## Proteins of whole-cell lysates of Synechocystis sp. PCC 6803 across abiotic stress conditions [1-465 of 2325]

Synechocystis sp. PCC 6803, a model unicellular cyanobacterium, was grown under standard conditions or exposed to nitrogen starvation, iron deficiency, cold, heat or darkness. Total cell lysates were made by bead-beating before any separation into membrane and soluble fractions. This page combines the whole-cell lysates from all of these conditions.

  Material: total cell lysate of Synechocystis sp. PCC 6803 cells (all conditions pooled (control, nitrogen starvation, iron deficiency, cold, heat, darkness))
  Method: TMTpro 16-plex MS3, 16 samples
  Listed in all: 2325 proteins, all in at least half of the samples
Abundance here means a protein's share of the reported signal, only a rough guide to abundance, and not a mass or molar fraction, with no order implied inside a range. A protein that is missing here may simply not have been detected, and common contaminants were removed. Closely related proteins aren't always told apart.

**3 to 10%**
gene	protein
cbbL	Ribulose bisphosphate carboxylase large chain
cpcB	C-phycocyanin beta subunit

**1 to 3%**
gene_name	protein_name
apcB	Allophycocyanin beta chain
atpD	ATP synthase subunit beta
cpcA	C-phycocyanin alpha subunit
groEL1	Chaperonin GroEL 1
slr2094	D-fructose 1,6-bisphosphatase class 2/sedoheptulose 1,7-bisphosphatase
tuf	Elongation factor Tu

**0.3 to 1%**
gene	name
apcA	Allophycocyanin alpha chain
apcE	Phycobiliprotein ApcE
atpA	ATP synthase subunit alpha
carB	Carbamoyl phosphate synthase large chain
cbbS	Ribulose bisphosphate carboxylase small subunit
ccmK2	Carboxysome shell protein CcmK2
ccmM	Carboxysome assembly protein CcmM
cmpA	Bicarbonate-binding protein CmpA
cpcC1	Phycobilisome 32.1 kDa linker polypeptide, phycocyanin-associated, rod 1
cpcC2	Phycobilisome 32.1 kDa linker polypeptide, phycocyanin-associated, rod 2
cpcG	Phycobilisome rod-core linker polypeptide CpcG
dnaK2	Chaperone protein DnaK2
fbaA	Fructose-bisphosphate aldolase class 2
fusA	Elongation factor G 1
gap2	Glyceraldehyde-3-phosphate dehydrogenase 2
glnA	Glutamine synthetase
glnB	Nitrogen regulatory protein P-II
groEL2	Chaperonin GroEL 2
hup	DNA-binding protein HU
ilvC	Ketol-acid reductoisomerase (NADP(+))
ndhI	NAD(P)H-quinone oxidoreductase subunit I
pgk	Phosphoglycerate kinase
pnp	Polyribonucleotide nucleotidyltransferase
ppa	Inorganic pyrophosphatase
prk	Phosphoribulokinase
psaA	Photosystem I P700 chlorophyll a apoprotein A1
psaD	Photosystem I reaction center subunit II
psbV	Photosystem II extrinsic protein V
rplA	Large ribosomal subunit protein uL1
rplE	Large ribosomal subunit protein uL5
rplN	Large ribosomal subunit protein uL14
rpoC2	DNA-directed RNA polymerase subunit beta'
sll0529	Sll0529 protein
sll1070	transketolase
sll1559	soluble hydrogenase 42 kD subunit
sll1621	Peroxiredoxin sll1621
slr0447	periplasmic protein, ABC-type urea transport system substrate-binding protein
slr1513	Membrane-associated protein slr1513
slr1841	probable porin
sodB	Superoxide dismutase [Fe]

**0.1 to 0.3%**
id	name
acnB	Aconitate hydratase B
adk1	Adenylate kinase 1
ahcY	Adenosylhomocysteinase
apcD	Allophycocyanin subunit alpha-B
apcF	Allophycocyanin subunit beta-18
argG	Argininosuccinate synthase
atpH	ATP synthase subunit delta
bfrA	Bacterial ferritin
ccmK1	Carboxysome shell protein CcmK1
chlP	Geranylgeranyl diphosphate reductase
clpB2	Chaperone protein ClpB 2
clpR	Putative ATP-dependent Clp protease proteolytic subunit-like
cmpC	Bicarbonate transport ATP-binding protein CmpC
cpcD	Phycobilisome 8.9 kDa linker polypeptide, phycocyanin-associated, rod
cphA	Cyanophycin synthetase
dapL	LL-diaminopimelate aminotransferase
dfa1	Diflavin flavoprotein A 1
dnaK1	Chaperone protein dnaK1
dnaK3	Chaperone protein dnaK3
drgA	Protein DrgA
eno	Enolase
frr	Ribosome-recycling factor
ftsH2	ATP-dependent zinc metalloprotease FtsH 2
ftsH3	ATP-dependent zinc metalloprotease FtsH 3
ftsH4	ATP-dependent zinc metalloprotease FtsH 4
fusB	Elongation factor G 2
futA2	Iron uptake protein A2
gap1	Glyceraldehyde-3-phosphate dehydrogenase 1
gatA	Glutamyl-tRNA(Gln) amidotransferase subunit A
glgA1	Glycogen synthase 1
glgB	1,4-alpha-glucan branching enzyme GlgB
glgC	Glucose-1-phosphate adenylyltransferase
glgP	Glycogen phosphorylase
glmS	Glutamine--fructose-6-phosphate aminotransferase [isomerizing]
gltB	Ferredoxin-dependent glutamate synthase 1
gltS	Ferredoxin-dependent glutamate synthase 2
glyS	Glycine--tRNA ligase beta subunit
gnd	6-phosphogluconate dehydrogenase, decarboxylating
grpE	Protein GrpE
gyrA	DNA gyrase subunit A
hemC	Porphobilinogen deaminase
hemF	Oxygen-dependent coproporphyrinogen-III oxidase
hemL	Glutamate-1-semialdehyde 2,1-aminomutase
hisD	Histidinol dehydrogenase
ilvD	Dihydroxy-acid dehydratase
ilvE	Probable branched-chain-amino-acid aminotransferase
ilvH	Acetolactate synthase small subunit
infB	Translation initiation factor IF-2
katG	Catalase-peroxidase
leuC	3-isopropylmalate dehydratase large subunit
leuS	Leucine--tRNA ligase
lexA	Transcription regulator LexA
lpdA	Dihydrolipoyl dehydrogenase
ndhH	NAD(P)H-quinone oxidoreductase subunit H
ndhK1	NAD(P)H-quinone oxidoreductase subunit K 1
nrtA	Nitrate/nitrite binding protein NrtA
nusG	Transcription termination/antitermination protein NusG
pepA	Probable cytosol aminopeptidase
petA	Cytochrome f
petC2	Cytochrome b6-f complex iron-sulfur subunit 2
petE	Plastocyanin
petH	Ferredoxin--NADP reductase
pgi	Glucose-6-phosphate isomerase
phaB	Acetoacetyl-CoA reductase
pheT	Phenylalanine--tRNA ligase beta subunit
psaB	Photosystem I P700 chlorophyll a apoprotein A2
psaF	Photosystem I reaction center subunit III
psbB	Photosystem II CP47 reaction center protein
psbC	Photosystem II CP43 reaction center protein
psbD	Photosystem II D2 protein
psbO	Photosystem II extrinsic protein O
purB	Adenylosuccinate lyase
purH	Bifunctional purine biosynthesis protein PurH
pyk2	Pyruvate kinase 2
rbcR	Probable RuBisCO transcriptional regulator
rplB	Large ribosomal subunit protein uL2
rplC	Large ribosomal subunit protein uL3
rplD	Large ribosomal subunit protein uL4
rplF	Large ribosomal subunit protein uL6
rplK	Large ribosomal subunit protein uL11
rplL	Large ribosomal subunit protein bL12
rplM	Large ribosomal subunit protein uL13
rplS	Large ribosomal subunit protein bL19
rplV	Large ribosomal subunit protein uL22
rplW	Large ribosomal subunit protein uL23
rplX	Large ribosomal subunit protein uL24
rpmB	Large ribosomal subunit protein bL28
rpoA	DNA-directed RNA polymerase subunit alpha
rpoB	DNA-directed RNA polymerase subunit beta
rpoC1	DNA-directed RNA polymerase subunit gamma
rps1A	Small ribosomal subunit protein bS1A
rpsB	Small ribosomal subunit protein uS2
rpsC	Small ribosomal subunit protein uS3
rpsD	Small ribosomal subunit protein uS4
rpsG	Small ribosomal subunit protein uS7
rpsI	Small ribosomal subunit protein uS9
rpsK	Small ribosomal subunit protein uS11
rpsN	Small ribosomal subunit protein uS14
rpsQ	Small ribosomal subunit protein uS17
rub	Rubredoxin
sat	Sulfate adenylyltransferase
secA	Protein translocase subunit SecA
serA	D-3-phosphoglycerate dehydrogenase
sir	Sulfite reductase [ferredoxin]
sll0020	ATP-dependent Clp protease ATPase subunit
sll0180	Sll0180 protein
sll0185	Sll0185 protein
sll0227	Probable peptidyl-prolyl cis-trans isomerase sll0227
sll0359	Sll0359 protein
sll0408	Putative thylakoid lumen peptidyl-prolyl cis-trans isomerase sll0408
sll0430	HtpG, heat shock protein 90, molecular chaperone
sll0576	putative sugar-nucleotide epimerase/dehydratease
sll0726	phosphoglucomutase
sll0735	Sll0735 protein
sll1106	Sll1106 protein
sll1130	unknown protein
sll1212	GDP-mannose 4,6-dehydratase
sll1213	GDP-fucose synthetase
sll1221	diaphorase subunit of the bidirectional hydrogenase
sll1294	methyl-accepting chemotaxis protein
sll1306	periplasmic protein, function unknown
sll1314	putative C4-dicarboxylase binding protein, periplasmic protein
sll1536	molybdopterin biosynthesis MoeB protein
sll1561	proline oxidase
sll1735	Uncharacterized protein sll1735
sll1785	periplasmic protein, function unknown
sll1841	pyruvate dehydrogenase dihydrolipoamide acetyltransferase component (E2)
sll1951	S-layer protein
sll1981	acetolactate synthase
slr0042	probable porin
slr0193	RNA-binding protein
slr0244	Slr0244 protein
slr0453	Probable phosphoketolase
slr0483	Slr0483 protein
slr0552	Slr0552 protein
slr0559	periplasmic binding protein of ABC transporter for natural amino acids
slr0600	NADP-thioredoxin reductase
slr0898	ferredoxin--nitrite reductase
slr1198	antioxidant protein
slr1251	Peptidyl-prolyl cis-trans isomerase slr1251
slr1367	glycogen phosphorylase
slr1506	Slr1506 protein
slr1609	long-chain-fatty-acid CoA ligase
slr1722	inosine-5-monophosphate dehydrogenase
slr1751	periplasmic carboxyl-terminal protease
slr1852	unknown protein
slr1855	unknown protein
slr1908	probable porin
slr1963	Orange carotenoid-binding protein
ssr1528	Ssr1528 protein
tal	Transaldolase
tig	Trigger factor
topA	DNA topoisomerase 1
trxA	Thioredoxin
tsf	Elongation factor Ts
zwf	Glucose-6-phosphate 1-dehydrogenase

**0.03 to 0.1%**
gene_or_accession	description
acpP	Acyl carrier protein
acsA	Acetyl-coenzyme A synthetase
alaS	Alanine--tRNA ligase
apcC	Phycobilisome 7.8 kDa linker polypeptide, allophycocyanin-associated, core
argB	Acetylglutamate kinase
argC	N-acetyl-gamma-glutamyl-phosphate reductase
argD	Acetylornithine aminotransferase
argH	Argininosuccinate lyase
argJ	Arginine biosynthesis bifunctional protein ArgJ
argS	Arginine--tRNA ligase
argZ	Bifunctional arginine dihydrolase/ornithine cyclodeaminase ArgZ
aroA	3-phosphoshikimate 1-carboxyvinyltransferase
aroC	Chorismate synthase
asnS	Asparagine--tRNA ligase
aspC	Aspartate aminotransferase
aspS	Aspartate--tRNA(Asp/Asn) ligase
atpC	ATP synthase epsilon chain
atpF	ATP synthase subunit b
atpG	ATP synthase gamma chain
bfrB	Bacterioferritin BfrB
bipA	Large ribosomal subunit assembly factor BipA
ccaA	Carbonic anhydrase
ccmK4	Carboxysome shell protein CcmK4
chlI	Magnesium-chelatase subunit ChlI
clpB1	Chaperone protein ClpB 1
cmpD	Bicarbonate transport ATP-binding protein CmpD
cpcL	Photosystem I-associated linker protein CpcL
cysK	Cysteine synthase
dapB	4-hydroxy-tetrahydrodipicolinate reductase
ddl	D-alanine--D-alanine ligase
dfa3	Putative diflavin flavoprotein A 3
dfa4	Putative diflavin flavoprotein A 4
dnaJ1	Chaperone protein DnaJ 1
dnaN	Beta sliding clamp
dtd3	D-aminoacyl-tRNA deacylase
dxr	1-deoxy-D-xylulose 5-phosphate reductoisomerase
efp	Elongation factor P
fbp	Fructose-1,6-bisphosphatase class 1
ffh	Signal recognition particle protein
folD	Bifunctional protein FolD
folE	GTP cyclohydrolase 1
ftsZ	Cell division protein FtsZ
gabD	Probable succinate-semialdehyde dehydrogenase [NADP(+)]
gatB	Aspartyl/glutamyl-tRNA(Asn/Gln) amidotransferase subunit B
ggpS	Glucosylglycerol-phosphate synthase
glgA2	Probable glycogen synthase 2
gltA	Citrate synthase
gltX	Glutamate--tRNA ligase
glyA	Serine hydroxymethyltransferase
groES	Co-chaperonin GroES
guaA	GMP synthase [glutamine-hydrolyzing]
gyrB	DNA gyrase subunit B
hemB	Delta-aminolevulinic acid dehydratase
hemE	Uroporphyrinogen decarboxylase
hom	Homoserine dehydrogenase
hpf	Ribosome hibernation promotion factor
icd	Isocitrate dehydrogenase [NADP]
ileS	Isoleucine--tRNA ligase
infC	Translation initiation factor IF-3
ispG	4-hydroxy-3-methylbut-2-en-1-yl diphosphate synthase (ferredoxin)
kaiC3	Circadian clock protein KaiC3
leuA	2-isopropylmalate synthase
lysA	Diaminopimelate decarboxylase
metH	Methionine synthase
metK	S-adenosylmethionine synthase
minD	Septum site-determining protein MinD
mrgA	Protein MrgA
mrp	Iron-sulfur cluster carrier protein
murD	UDP-N-acetylmuramoylalanine--D-glutamate ligase
murF	UDP-N-acetylmuramoyl-tripeptide--D-alanyl-D-alanine ligase
ndhJ	NAD(P)H-quinone oxidoreductase subunit J
ndhM	NAD(P)H-quinone oxidoreductase subunit M
ndhN	NAD(P)H-quinone oxidoreductase subunit N
ndhO	NAD(P)H-quinone oxidoreductase subunit O
ndk	Nucleoside diphosphate kinase
nifJ	Putative pyruvate-flavodoxin oxidoreductase
opcA	Putative OxPP cycle protein OpcA
pds	Phytoene dehydrogenase
petF	Ferredoxin-1
pgl	6-phosphogluconolactonase
pheS	Phenylalanine--tRNA ligase alpha subunit
por	Light-dependent protochlorophyllide reductase
ppc	Phosphoenolpyruvate carboxylase
prfA	Peptide chain release factor 1
proC	Pyrroline-5-carboxylate reductase
proS	Proline--tRNA ligase
psaE	Photosystem I reaction center subunit IV
psaL	Photosystem I reaction center subunit XI
psb28	Photosystem II reaction center Psb28 protein
psbA2/psbA1	Photosystem II protein D1 2
psbQ	CyanoQ
psbU	Photosystem II extrinsic protein U
purA	Adenylosuccinate synthetase
purC	Phosphoribosylaminoimidazole-succinocarboxamide synthase
purD	Phosphoribosylamine--glycine ligase
purL	Phosphoribosylformylglycinamidine synthase subunit PurL
pyk1	Pyruvate kinase 1
pyrG	CTP synthase
pyrH	Uridylate kinase
pyrR	Bifunctional protein PyrR
raf1	RuBisCO accumulation factor 1
rne	Ribonuclease E
rnj	Ribonuclease J
rpe	Ribulose-phosphate 3-epimerase
rplI	Large ribosomal subunit protein bL9
rplJ	Large ribosomal subunit protein uL10
rplO	Large ribosomal subunit protein uL15
rplP	Large ribosomal subunit protein uL16
rplQ	Large ribosomal subunit protein bL17
rplR	Large ribosomal subunit protein uL18
rplT	Large ribosomal subunit protein bL20
rpmA	Large ribosomal subunit protein bL27
rps1b	Small ribosomal subunit protein bS1B
rpsE	Small ribosomal subunit protein uS5
rpsH	Small ribosomal subunit protein uS8
rpsJ	Small ribosomal subunit protein uS10
rpsM	Small ribosomal subunit protein uS13
rpsP	Small ribosomal subunit protein bS16
rpsU	Small ribosomal subunit protein bS21
rsmG	Ribosomal RNA small subunit methyltransferase G
serS	Serine--tRNA ligase
sll0041	Putative methyl-accepting chemotaxis protein sll0041
sll0163	Uncharacterized WD repeat-containing protein sll0163
sll0173	virginiamycin B hydrolase, periplasmic protein
sll0224	amino-acid ABC transporter binding protein
sll0245	probable GTP binding protein
sll0272	Sll0272 protein
sll0314	periplasmic protein, function unknown
sll0319	periplasmic protein, function unknown
sll0320	probable ribonuclease D
sll0395	phosphoglycerate mutase
sll0446	unknown protein
sll0601	Deaminated glutathione amidase
sll0602	Sll0602 protein
sll0623	unknown protein
sll0672	cation-transporting p-type ATPase PacL
sll0680	phosphate-binding periplasmic protein precursor (PBP)
sll0712	cysteine synthase
sll0822	Sll0822 protein
sll0830	Elongation factor G-like protein
sll0837	periplasmic protein, function unknown
sll0923	unknown protein
sll0936	Uncharacterized protein sll0936
sll0997	Probable thylakoid lumen protein sll0997
sll1021	Flotillin family inner membrane protein sll1021
sll1027	NADH-dependent glutamate synthase small subunit
sll1033	probable protein phosphatase
sll1053	Sll1053 protein
sll1089	periplasmic protein, function unknown
sll1143	ATP-dependent helicase PcrA
sll1180	toxin secretion ABC transporter ATP-binding protein
sll1181	similar to hemolysin secretion protein
sll1290	Uncharacterized ribonuclease sll1290
sll1292	two-component response regulator CheY subfamily
sll1315	unknown protein
sll1343	aminopeptidase
sll1384	similar to DnaJ protein
sll1526	Uncharacterized protein sll1526
sll1530	unknown protein
sll1581	hypothetical protein
sll1583	unknown protein
sll1594	ndhF3 operon transcriptional regulator, LysR family protein
sll1641	glutamate decarboxylase
sll1682	alanine dehydrogenase
sll1694	pilin polypeptide PilA1
sll1721	pyruvate dehydrogenase E1 component, beta subunit
sll1734	protein involved in low CO2-inducible, high affinity CO2 uptake
sll1762	periplasmic protein, putative polar amino acid transport system substrate-binding protein
sll1784	periplasmic protein, function unknown
sll1830	unknown protein
sll1873	unknown protein
sll5034	Sll5034 protein
slr0013	Slr0013 protein
slr0039	Uncharacterized protein slr0039
slr0049	Carboxyaminopropylagmatine dehydrogenase
slr0063	pilus biogenesis protein homologous to general secretion pathway protein E
slr0073	two-component sensor histidine kinase
slr0106	unknown protein
slr0161	twitching motility protein PilT
slr0260	cob(I)alamin adenosyltransferase
slr0288	glutamate--ammonia ligase
slr0322	two-component hybrid sensor and regulator
slr0369	RND multidrug efflux transporter
slr0374	Uncharacterized AAA domain-containing protein ycf46
slr0476	unknown protein
slr0605	Slr0605 protein
slr0606	Slr0606 protein
slr0645	Slr0645 protein
slr0657	aspartate kinase
slr0659	oligopeptidase A
slr0721	malic enzyme
slr0743	similar to N utilization substance protein
slr0821	Putative sulfur carrier protein slr0821
slr0825	probable peptidase
slr0876	Slr0876 protein
slr0907	unknown protein
slr0909	unknown protein
slr0924	periplasmic protein, function unknown
slr0942	Aldo/keto reductase slr0942
slr0947	response regulator for energy transfer from phycobilisomes to photosystems
slr0962	unknown protein
slr1020	sulfolipid biosynthesis protein SqdB
slr1028	unknown protein
slr1034	Thylakoid-associated single-stranded DNA-binding protein slr1034
slr1044	methyl-accepting chemotaxis protein, required for the biogenesis of thick pilli
slr1103	Slr1103 protein
slr1106	prohibitin
slr1128	Uncharacterized protein slr1128
slr1140	DegT/DnrJ/EryC1/StrS family protein
slr1161	Slr1161 protein
slr1223	Epimerase family protein slr1223
slr1270	periplasmic protein, function unknown
slr1272	probable porin
slr1274	probable fimbrial assembly protein PilM, required for motility
slr1277	pilus assembly protein homologous to general secretion pathway protein D
slr1299	UDP-glucose dehydrogenase
slr1301	Slr1301 protein
slr1322	Metalloprotease slr1322
slr1338	Slr1338 protein
slr1342	Slr1342 protein
slr1363	Slr1363 protein
slr1409	WD repeat-containing protein slr1409
slr1410	Uncharacterized WD repeat-containing protein slr1410
slr1540	mRNA-binding protein
slr1590	Slr1590 protein
slr1610	putative C-3 methyl transferase
slr1617	similar to UDP-glucose 4-epimerase
slr1619	Slr1619 protein
slr1624	Slr1624 protein
slr1666	pleiotropic regulatory protein homolog
slr1702	Slr1702 protein
slr1761	FKBP-type peptidyl-prolyl cis-trans isomerase, periplasmic protein
slr1794	probable anion transporting ATPase
slr1854	unknown protein
slr1857	isoamylase
slr1859	anti-sigma f factor antagonist
slr1909	two-component response regulator NarL subfamily
slr1924	D-alanyl-D-alanine carboxypeptidase, periplasmic protein
slr1934	pyruvate dehydrogenase E1 component, alpha subunit
slr1940	periplasmic protein, function unknown
slr1944	periplasmic protein, function unknown
slr2088	acetohydroxy acid synthase
slr2144	periplasmic protein, function unknown
slr6012	unknown protein
slr7024	Slr7024 protein
ssb	Single-stranded DNA-binding protein 1
ssl2245	unknown protein
ssl2874	Putative regulatory protein ssl2874
thrC	Threonine synthase
thrS	Threonine--tRNA ligase
tpiA	Triosephosphate isomerase
trpB	Tryptophan synthase beta chain
trpE	Anthranilate synthase component 1
upp	Uracil phosphoribosyltransferase
ureC	Urease subunit alpha
valS	Valine--tRNA ligase
vipp1	Membrane-associated protein Vipp1
ycf4	Photosystem I assembly protein Ycf4
ycf48	Photosystem II assembly lipoprotein Ycf48
yidC	Membrane protein insertase YidC
zam	Acetazolamide conferring resistance protein zam

Rubisco and the phycocyanin alpha and beta subunits are the most abundant proteins, as expected for a cyanobacterium whose light-harvesting phycobilisomes make up a large part of cellular protein. Allophycocyanin, phycobilisome linkers, Calvin–Benson cycle enzymes, chaperonins and ribosomal proteins fill out the top. Membrane proteins such as the photosystem I core and porins are represented alongside them.